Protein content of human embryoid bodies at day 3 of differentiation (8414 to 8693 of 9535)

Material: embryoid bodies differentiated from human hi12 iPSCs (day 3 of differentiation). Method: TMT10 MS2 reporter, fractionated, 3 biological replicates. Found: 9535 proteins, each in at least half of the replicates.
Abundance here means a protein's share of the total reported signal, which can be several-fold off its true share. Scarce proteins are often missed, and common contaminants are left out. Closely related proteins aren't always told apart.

Rank,Symbol,Name,Amount (ppm),Seen in
8414,MREG,Melanoregulin,5,3/3
8415,USP3,Ubiquitin carboxyl-terminal hydrolase 3,5,3/3
8416,MICB,MHC class I polypeptide-related sequence B,5,3/3
8417,PER1,Period circadian protein homolog 1,5,3/3
8418,NPRL3,GATOR1 complex protein NPRL3,5,3/3
8419,ZNF362,Zinc finger protein 362,5,3/3
8420,THAP9,DNA transposase THAP9,5,3/3
8421,MYF6,Myogenic factor 6,5,3/3
8422,COL7A1,Collagen alpha-1(VII) chain,5,3/3
8423,TTYH1,Protein tweety homolog 1,5,3/3
8424,SPIN2B/SPIN2A,Spindlin-2B,5,3/3
8425,ZBTB17,Zinc finger and BTB domain-containing protein 17,5,3/3
8426,F10,Coagulation factor X,5,2/3
8427,MAPK8IP1,C-Jun-amino-terminal kinase-interacting protein 1,5,3/3
8428,LMOD1,Leiomodin-1,5,3/3
8429,LENG9,Leukocyte receptor cluster member 9,5,3/3
8430,PRKD3,Serine/threonine-protein kinase D3,5,3/3
8431,FRMD6,FERM domain-containing protein 6,5,3/3
8432,TEX9,Testis-expressed protein 9,5,3/3
8433,ADGRL4,Adhesion G protein-coupled receptor L4,4.9,3/3
8434,GAS2L3,GAS2-like protein 3,4.9,3/3
8435,INAVA,Innate immunity activator protein,4.9,3/3
8436,SOS2,Son of sevenless homolog 2,4.9,3/3
8437,ZBTB43,Zinc finger and BTB domain-containing protein 43,4.9,3/3
8438,SLC37A1,Glucose-6-phosphate exchanger SLC37A1,4.9,3/3
8439,PKP1,Plakophilin-1,4.9,3/3
8440,FXYD6,FXYD domain-containing ion transport regulator 6,4.9,3/3
8441,SLC25A16,Solute carrier family 25 member 16,4.9,3/3
8442,SLC25A38,Mitochondrial glycine transporter,4.9,3/3
8443,BCL2L11,Bcl-2-like protein 11,4.9,2/3
8444,CADM2,Cell adhesion molecule 2,4.9,3/3
8445,BAMBI,BMP and activin membrane-bound inhibitor homolog,4.9,3/3
8446,NLK,Serine/threonine-protein kinase NLK,4.9,2/3
8447,SHISA2,Protein shisa-2 homolog,4.9,3/3
8448,WASHC3,WASH complex subunit 3,4.9,3/3
8449,TAGLN3,Transgelin-3,4.9,3/3
8450,ZNF263,Zinc finger protein 263,4.9,3/3
8451,CYP26A1,Cytochrome P450 26A1,4.9,3/3
8452,MBNL1,Muscleblind-like protein 1,4.9,3/3
8453,CEP85L,Centrosomal protein of 85 kDa-like,4.9,3/3
8454,CMTR2,Cap-specific mRNA (nucleoside-2'-O-)-methyltransferase 2,4.9,3/3
8455,CDH6,Cadherin-6,4.8,3/3
8456,DGKH,Diacylglycerol kinase eta,4.8,3/3
8457,NAP1L2,Nucleosome assembly protein 1-like 2,4.8,3/3
8458,ARL4A,ADP-ribosylation factor-like protein 4A,4.8,2/3
8459,DHRS13,Dehydrogenase/reductase SDR family member 13,4.8,3/3
8460,DCAF12,DDB1- and CUL4-associated factor 12,4.8,3/3
8461,HIPK1,Homeodomain-interacting protein kinase 1,4.8,3/3
8462,RGS3,Regulator of G-protein signaling 3,4.8,3/3
8463,C19orf12,Protein C19orf12,4.8,2/3
8464,MSRB1,Methionine-R-sulfoxide reductase B1,4.8,2/3
8465,KATNIP,Katanin-interacting protein,4.8,3/3
8466,SRSF8,Serine/arginine-rich splicing factor 8,4.8,3/3
8467,HEG1,Protein HEG homolog 1,4.7,3/3
8468,NFKBIB,NF-kappa-B inhibitor beta,4.7,3/3
8469,USPL1,SUMO-specific isopeptidase USPL1,4.7,3/3
8470,SERINC3,Serine incorporator 3,4.7,3/3
8471,KLHL22,Kelch-like protein 22,4.7,3/3
8472,PCGF1,Polycomb group RING finger protein 1,4.7,2/3
8473,BRF2,Transcription factor IIIB 50 kDa subunit,4.7,3/3
8474,PRR5L,Proline-rich protein 5-like,4.7,3/3
8475,UGGT2,UDP-glucose:glycoprotein glucosyltransferase 2,4.7,3/3
8476,FBXO9,F-box only protein 9,4.7,3/3
8477,BNIP3,BCL2/adenovirus E1B 19 kDa protein-interacting protein 3,4.7,3/3
8478,ZFP37,Zinc finger protein 37 homolog,4.7,2/3
8479,C14orf119,Uncharacterized protein C14orf119,4.7,3/3
8480,MPV17L2,Mpv17-like protein 2,4.7,3/3
8481,RASA4/RASA4B,Ras GTPase-activating protein 4,4.6,3/3
8482,GPAM,"Glycerol-3-phosphate acyltransferase 1, mitochondrial",4.6,3/3
8483,ZNF232,Zinc finger protein 232,4.6,2/3
8484,PTPN21,Tyrosine-protein phosphatase non-receptor type 21,4.6,3/3
8485,RNF111,E3 ubiquitin-protein ligase Arkadia,4.6,3/3
8486,PRSS12,Neurotrypsin,4.6,3/3
8487,EIF3CL,Eukaryotic translation initiation factor 3 subunit C-like protein,4.6,3/3
8488,MICAL2,[F-actin]-monooxygenase MICAL2,4.6,3/3
8489,CYP27A1,"Sterol 26-hydroxylase, mitochondrial",4.6,3/3
8490,ZFP14,Zinc finger protein 14 homolog,4.6,2/3
8491,LIAT1,Protein LIAT1,4.6,3/3
8492,PRDM5,PR domain zinc finger protein 5,4.6,3/3
8493,HSD17B8,(3R)-3-hydroxyacyl-CoA dehydrogenase,4.6,3/3
8494,PARD6G,Partitioning defective 6 homolog gamma,4.6,3/3
8495,CFAP100,Cilia- and flagella-associated protein 100,4.6,3/3
8496,GNG3,Guanine nucleotide-binding protein G(I)/G(S)/G(O) subunit gamma-3,4.6,3/3
8497,SEMG1/SEMG2,Semenogelin-1,4.6,3/3
8498,SLC16A9,Monocarboxylate transporter 9,4.6,3/3
8499,GTPBP3,"5-taurinomethyluridine-[tRNA] synthase subunit GTPB3, mitochondrial",4.6,3/3
8500,PBX3,Pre-B-cell leukemia transcription factor 3,4.6,3/3
8501,PPP3R1,Calcineurin subunit B type 1,4.6,2/3
8502,MAP2K5,Dual specificity mitogen-activated protein kinase kinase 5,4.6,3/3
8503,APOBEC3F,DNA dC->dU-editing enzyme APOBEC-3F,4.6,3/3
8504,KBTBD11,Kelch repeat and BTB domain-containing protein 11,4.6,3/3
8505,ADAT3,Probable inactive tRNA-specific adenosine deaminase-like protein 3,4.6,3/3
8506,CHRNA5,Neuronal acetylcholine receptor subunit alpha-5,4.6,2/3
8507,SLC2A13,Proton myo-inositol cotransporter,4.6,3/3
8508,LRP10,Low-density lipoprotein receptor-related protein 10,4.6,3/3
8509,SLC30A6,Zinc transporter 6,4.6,3/3
8510,CPT1C,Palmitoyl thioesterase CPT1C,4.5,3/3
8511,CHST11,Carbohydrate sulfotransferase 11,4.5,3/3
8512,RECK,Reversion-inducing cysteine-rich protein with Kazal motifs,4.5,3/3
8513,ZNF227,Zinc finger protein 227,4.5,3/3
8514,USP45,Ubiquitin carboxyl-terminal hydrolase 45,4.5,3/3
8515,LSAMP,Limbic system-associated membrane protein,4.5,3/3
8516,GALNT11,Polypeptide N-acetylgalactosaminyltransferase 11,4.5,3/3
8517,DXO,Decapping and exoribonuclease protein,4.5,3/3
8518,HCN4,Potassium/sodium hyperpolarization-activated cyclic nucleotide-gated channel 4,4.5,3/3
8519,CGRRF1,Cell growth regulator with RING finger domain protein 1,4.5,3/3
8520,GFRA1,GDNF family receptor alpha-1,4.5,3/3
8521,KLHL42,Kelch-like protein 42,4.5,3/3
8522,PCDHA4,Protocadherin alpha-4,4.5,3/3
8523,ZNF888,Zinc finger protein 888,4.5,3/3
8524,NDFIP2,NEDD4 family-interacting protein 2,4.5,3/3
8525,PHLDA2,Pleckstrin homology-like domain family A member 2,4.5,3/3
8526,CREB5,Cyclic AMP-responsive element-binding protein 5,4.5,2/3
8527,ARMCX6,Protein ARMCX6,4.5,3/3
8528,LYSET,Lysosomal enzyme trafficking factor,4.5,3/3
8529,SDHAF4,"Succinate dehydrogenase assembly factor 4, mitochondrial",4.5,3/3
8530,PROSER3,Proline and serine rich 3,4.5,3/3
8531,MELTF,Melanotransferrin,4.5,3/3
8532,MFSD9,Major facilitator superfamily domain-containing protein 9,4.4,3/3
8533,ASDURF,ASNSD1 upstream open reading frame protein,4.4,3/3
8534,MSX2,Homeobox protein MSX-2,4.4,3/3
8535,RNF26,E3 ubiquitin-protein ligase RNF26,4.4,3/3
8536,UVSSA,UV-stimulated scaffold protein A,4.4,3/3
8537,GTDC1,tRNA-queuosine alpha-mannosyltransferase,4.4,3/3
8538,RHBDD2,Rhomboid domain-containing protein 2,4.4,2/3
8539,MMADHC,Cobalamin trafficking protein CblD,4.4,3/3
8540,SNTA1,Alpha-1-syntrophin,4.4,3/3
8541,ITGA9,Integrin alpha-9,4.4,3/3
8542,MSANTD4,Myb/SANT-like DNA-binding domain-containing protein 4,4.4,3/3
8543,NR2C2AP,Nuclear receptor 2C2-associated protein,4.4,3/3
8544,ZNF211,Zinc finger protein 211,4.4,3/3
8545,FBXO33,F-box only protein 33,4.4,3/3
8546,ERC2,ERC protein 2,4.4,3/3
8547,CAMKK1,Calcium/calmodulin-dependent protein kinase kinase 1,4.4,3/3
8548,USP20,Ubiquitin carboxyl-terminal hydrolase 20,4.4,2/3
8549,ZNF205,Transcriptional repressor RHIT,4.4,3/3
8550,RGL3,Ral guanine nucleotide dissociation stimulator-like 3,4.4,3/3
8551,CA5B,"Carbonic anhydrase 5B, mitochondrial",4.4,3/3
8552,SPRYD3,SPRY domain-containing protein 3,4.4,3/3
8553,ZNF506,Zinc finger protein 506,4.4,3/3
8554,ARL2BP,ADP-ribosylation factor-like protein 2-binding protein,4.4,3/3
8555,ACTBL2,Beta-actin-like protein 2,4.4,3/3
8556,MFSD8,Major facilitator superfamily domain-containing protein 8,4.4,3/3
8557,HOMEZ,Homeobox and leucine zipper protein Homez,4.4,3/3
8558,ZNF444,Zinc finger protein 444,4.3,3/3
8559,SLIT2,Slit homolog 2 protein,4.3,3/3
8560,TLCD3A,TLC domain-containing protein 3A,4.3,2/3
8561,LRRC8C,Volume-regulated anion channel subunit LRRC8C,4.3,3/3
8562,CD99,CD99 antigen,4.3,3/3
8563,SLC49A4,Solute carrier family 49 member 4,4.3,3/3
8564,E2F6,Transcription factor E2F6,4.3,3/3
8565,BGN,Biglycan,4.3,2/3
8566,CES3,Carboxylesterase 3,4.3,3/3
8567,RPUSD1,RNA pseudouridylate synthase domain-containing protein 1,4.3,3/3
8568,ZNF101,Zinc finger protein 101,4.3,2/3
8569,LY75,Lymphocyte antigen 75,4.3,3/3
8570,RPS6KA2,Ribosomal protein S6 kinase alpha-2,4.3,3/3
8571,MAGEL2,MAGE-like protein 2,4.3,2/3
8572,LOXL3,Lysyl oxidase homolog 3,4.3,3/3
8573,RNF145,RING finger protein 145,4.3,3/3
8574,ADPRHL1,ADP-ribosylhydrolase like 1,4.3,2/3
8575,JAGN1,Protein jagunal homolog 1,4.3,3/3
8576,SIDT2,SID1 transmembrane family member 2,4.3,3/3
8577,ATP8B2,Phospholipid-transporting ATPase ID,4.3,3/3
8578,HDAC9,Histone deacetylase 9,4.3,3/3
8579,SH2B1,SH2B adapter protein 1,4.2,3/3
8580,TPGS1,Tubulin polyglutamylase complex subunit 1,4.2,3/3
8581,NTAQ1,Protein N-terminal glutamine amidohydrolase,4.2,3/3
8582,NFKBIL1,NF-kappa-B inhibitor-like protein 1,4.2,3/3
8583,RUSC1,AP-4 complex accessory subunit RUSC1,4.2,3/3
8584,POC1B,POC1 centriolar protein homolog B,4.2,2/3
8585,TIMM17A,Mitochondrial import inner membrane translocase subunit Tim17-A,4.2,2/3
8586,TINAGL1,Tubulointerstitial nephritis antigen-like,4.2,3/3
8587,C6orf120,UPF0669 protein C6orf120,4.2,3/3
8588,PRPH,Peripherin,4.2,3/3
8589,ELK1/ELK3,ETS domain-containing protein Elk-1,4.2,3/3
8590,LAPTM4A,Lysosomal-associated transmembrane protein 4A,4.2,3/3
8591,C2orf76,UPF0538 protein C2orf76,4.2,3/3
8592,PHACTR1,Phosphatase and actin regulator 1,4.2,3/3
8593,MAGEE1,Melanoma-associated antigen E1,4.2,3/3
8594,JUN,Transcription factor Jun,4.2,3/3
8595,TSPO,Translocator protein,4.2,3/3
8596,TRAK1,Trafficking kinesin-binding protein 1,4.2,3/3
8597,HUNK,Hormonally up-regulated neu tumor-associated kinase,4.2,2/3
8598,ZNF426,Zinc finger protein 426,4.2,3/3
8599,RGS2,Regulator of G-protein signaling 2,4.2,3/3
8600,SHANK2,,4.1,2/3
8601,ITPKB,Inositol-trisphosphate 3-kinase B,4.1,3/3
8602,ZBTB26,Zinc finger and BTB domain-containing protein 26,4.1,2/3
8603,OGFRL1,Opioid growth factor receptor-like protein 1,4.1,3/3
8604,DMKN,Dermokine,4.1,3/3
8605,LSM11,U7 snRNA-associated Sm-like protein LSm11,4.1,3/3
8606,HECW1,E3 ubiquitin-protein ligase HECW1,4.1,3/3
8607,FGF1,Fibroblast growth factor 1,4.1,2/3
8608,KIAA0513,Uncharacterized protein KIAA0513,4.1,2/3
8609,FAM110A,Protein FAM110A,4.1,3/3
8610,PHYHD1,Phytanoyl-CoA dioxygenase domain-containing protein 1,4.1,3/3
8611,SYT14,Synaptotagmin 14,4.1,3/3
8612,UQCC4,Ubiquinol-cytochrome c reductase complex assembly factor 4,4.1,3/3
8613,PCDHA11,Protocadherin alpha-11,4.1,2/3
8614,TPM1,,4.1,3/3
8615,POLK,DNA polymerase kappa,4.1,3/3
8616,KLHL24,Kelch-like protein 24,4.1,3/3
8617,ZDHHC2,Palmitoyltransferase ZDHHC2,4.1,3/3
8618,KCTD2,BTB/POZ domain-containing protein KCTD2,4.1,3/3
8619,ZNF624,Zinc finger protein 624,4.1,3/3
8620,COL9A3,Collagen alpha-3(IX) chain,4.1,2/3
8621,AEN,Apoptosis-enhancing nuclease,4.1,3/3
8622,AOX1,Aldehyde oxidase,4,2/3
8623,SIX5,Homeobox protein SIX5,4,3/3
8624,NUAK1,NUAK family SNF1-like kinase 1,4,3/3
8625,PIWIL2,Piwi-like protein 2,4,2/3
8626,SVIP/CCDC194,Small VCP/p97-interacting protein,4,3/3
8627,PLA2G3,Group 3 secretory phospholipase A2,4,3/3
8628,EIF4EBP2,Eukaryotic translation initiation factor 4E-binding protein 2,4,3/3
8629,GPATCH3,G patch domain-containing protein 3,4,2/3
8630,ATF6B,Cyclic AMP-dependent transcription factor ATF-6 beta,4,3/3
8631,SULT1C2,Sulfotransferase 1C2,4,3/3
8632,LHFPL2,LHFPL tetraspan subfamily member 2 protein,4,2/3
8633,ZNF260,Zinc finger protein 260,4,3/3
8634,RTN4RL2,Reticulon-4 receptor-like 2,4,3/3
8635,BAD,Bcl2-associated agonist of cell death,4,3/3
8636,TSPAN14,Tetraspanin-14,4,3/3
8637,PAK6,Serine/threonine-protein kinase PAK 6,4,2/3
8638,STK36,Serine/threonine-protein kinase 36,3.9,3/3
8639,FABP1,"Fatty acid-binding protein, liver",3.9,3/3
8640,FOXM1,Forkhead box protein M1,3.9,3/3
8641,FOXH1,Forkhead box protein H1,3.9,3/3
8642,ANKRD33B,Ankyrin repeat domain-containing protein 33B,3.9,3/3
8643,DPF1,Zinc finger protein neuro-d4,3.9,3/3
8644,BTG3,Protein BTG3,3.9,3/3
8645,LRRC28,Leucine-rich repeat-containing protein 28,3.9,3/3
8646,TRIM68,E3 ubiquitin-protein ligase TRIM68,3.9,2/3
8647,AZI2,5-azacytidine-induced protein 2,3.9,3/3
8648,TMEM17,Transmembrane protein 17,3.9,2/3
8649,ZNF595,Zinc finger protein 595,3.9,3/3
8650,BBS1,BBSome complex member BBS1,3.9,2/3
8651,HSPA12B,Heat shock 70 kDa protein 12B,3.9,2/3
8652,ZNF611,Zinc finger protein 611,3.9,3/3
8653,NELL2,Protein kinase C-binding protein NELL2,3.9,3/3
8654,CENPL,Centromere protein L,3.8,2/3
8655,FERMT3,Fermitin family homolog 3,3.8,3/3
8656,PPP2R4,Serine/threonine-protein phosphatase 2A activator,3.8,3/3
8657,EMILIN3,EMILIN-3,3.8,3/3
8658,PRKG1,cGMP-dependent protein kinase 1,3.8,3/3
8659,PPM1D,Protein phosphatase 1D,3.8,3/3
8660,ARMCX5,Armadillo repeat-containing X-linked protein 5,3.8,3/3
8661,NFATC1,"Nuclear factor of activated T-cells, cytoplasmic 1",3.8,3/3
8662,CBLN1,Cerebellin-1,3.8,3/3
8663,SS18L1,Calcium-responsive transactivator,3.8,2/3
8664,STARD13,StAR-related lipid transfer protein 13,3.8,3/3
8665,SLC25A44,Solute carrier family 25 member 44,3.8,3/3
8666,PHC2,Polyhomeotic-like protein 2,3.8,3/3
8667,ZNF614,Zinc finger protein 614,3.8,3/3
8668,TBKBP1,TANK-binding kinase 1-binding protein 1,3.8,3/3
8669,TRAPPC6A,Trafficking protein particle complex subunit 6A,3.8,2/3
8670,RBP7,Retinoid-binding protein 7,3.8,3/3
8671,CHMP4C,Charged multivesicular body protein 4c,3.8,3/3
8672,ISG20,Interferon-stimulated gene 20 kDa protein,3.8,3/3
8673,CDH5,Cadherin-5,3.8,3/3
8674,ZKSCAN2,Zinc finger protein with KRAB and SCAN domains 2,3.8,3/3
8675,UFSP1,Ufm1-specific protease 1,3.8,3/3
8676,TPD52L1,Tumor protein D53,3.7,3/3
8677,INO80B,INO80 complex subunit B,3.7,3/3
8678,OGN,Mimecan,3.7,3/3
8679,CELSR3,Cadherin EGF LAG seven-pass G-type receptor 3,3.7,3/3
8680,ZNF264,Zinc finger protein 264,3.7,3/3
8681,EFHC1,EF-hand domain-containing protein 1,3.7,3/3
8682,SAMD8,Sphingomyelin synthase-related protein 1,3.7,3/3
8683,TFAP2A,Transcription factor AP-2-alpha,3.7,3/3
8684,STRIP2,Striatin-interacting protein 2,3.7,3/3
8685,ACE,Angiotensin-converting enzyme,3.7,3/3
8686,ZBTB8A,Zinc finger and BTB domain-containing protein 8A,3.7,2/3
8687,PPIP5K1,Inositol hexakisphosphate and diphosphoinositol-pentakisphosphate kinase 1,3.7,3/3
8688,MICA,MHC class I polypeptide-related sequence A,3.7,3/3
8689,TLE2,Transducin-like enhancer protein 2,3.7,3/3
8690,GALNT16,Polypeptide N-acetylgalactosaminyltransferase 16,3.7,3/3
8691,ZNF892,Zinc finger protein 892,3.7,3/3
8692,POMT2,Protein O-mannosyl-transferase 2,3.7,3/3
8693,PLEKHG5,Pleckstrin homology domain-containing family G member 5,3.7,3/3